Homo sapiens ALX1 ALX homeobox protein 1

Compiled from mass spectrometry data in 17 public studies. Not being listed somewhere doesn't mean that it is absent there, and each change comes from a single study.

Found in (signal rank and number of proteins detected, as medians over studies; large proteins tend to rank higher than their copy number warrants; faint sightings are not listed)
A549-hACE2 cells  rank 3100 of 6700 (1 study)
1321N1 cells  rank 4000 of 11000 (1 study)
A549-hACE2 cells (Homo sapiens with Severe acute respiratory syndrome coronavirus 2)  rank 3200 of 6700 (1 study)
THP-1 cells  rank 3200 of 6100 (3 studies, 2600 to 3900)
OCI-AML2 cells  rank 3000 of 4400 (1 study)
Merkel cell carcinoma xenograft tumor (Homo sapiens with Mus musculus)  rank 6000 of 11000 (1 study)
HEK293 Flp-In cells  rank 5600 of 8400 (1 study)
SK-MEL-2 cells  rank 5600 of 8000 (1 study)

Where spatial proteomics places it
nucleus  HEK293 cells

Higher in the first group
vemurafenib (24 h) vs untreated [human A375 melanoma cells]: 1.6-fold (n=3)
day 60 vs day 5 of maturation, wild type [human iPSC-derived cardiomyocytes]: 4-fold (n=3)

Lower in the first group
A. baumannii outer membrane vesicles (100 μg/ml, 3 h) vs PBS [human A549 lung epithelial cells]: 1.4-fold (n=5)
doxycycline-induced SPG7 E409Q vs uninduced (DMSO) [human HEK cells with inducible His-tagged SPG7]: 1.8-fold (n=5)
chronic heat stress 39 °C for 4 days vs 37 °C, Hsp90α knockout [human HEK293T cells]: 3.7-fold (n=3)

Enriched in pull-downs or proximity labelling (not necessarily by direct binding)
N-terminal BirA-PAX3-FOXO1 proximity labelling vs BirA alone [streptavidin pull-downs of biotinylated proteins from human HEK293T cells]: quantified only in N-BirA PAX3-FOXO1 (n=4)
C-terminal BirA-PAX3-FOXO1 proximity labelling vs BirA alone [streptavidin pull-downs of biotinylated proteins from human HEK293T cells]: quantified only in C-BirA PAX3-FOXO1 (n=4)
double-stranded ISD vs single-stranded ISD DNA [nucleic acid affinity pull-downs from lysates of human THP-1 cells]: 33-fold (n=3)